# Sodium channel regulatory subunit beta-4 (Scn4b) in Rattus norvegicus [Q7M730]

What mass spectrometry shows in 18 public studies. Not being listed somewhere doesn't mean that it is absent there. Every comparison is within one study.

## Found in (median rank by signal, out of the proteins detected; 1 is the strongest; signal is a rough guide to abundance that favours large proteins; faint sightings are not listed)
* heart; #1500 of 4000 (5 studies, 730 to 4300)
* brain; #1500 of 3900 (3 studies, 730 to 2500)
* spinal cord; #1900 of 4900 (3 studies, 670 to 2300)
* nucleus accumbens; #2700 of 5900 (2 studies, 2400 to 2900)
* lateral septum; #2400 of 3800 (1 study)
* trigeminal ganglion; #2900 of 4800 (1 study)
* hippocampus; #3900 of 8500 (2 studies, 2600 to 5200)

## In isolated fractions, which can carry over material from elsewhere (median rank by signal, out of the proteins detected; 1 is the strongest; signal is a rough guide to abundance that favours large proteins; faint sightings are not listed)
* cortical neurons, cell surface; #220 of 830 (1 study)

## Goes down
* NHE6 knockout vs wild type, in hippocampus of 8.5-month-old male rats: 1.6x (n=7)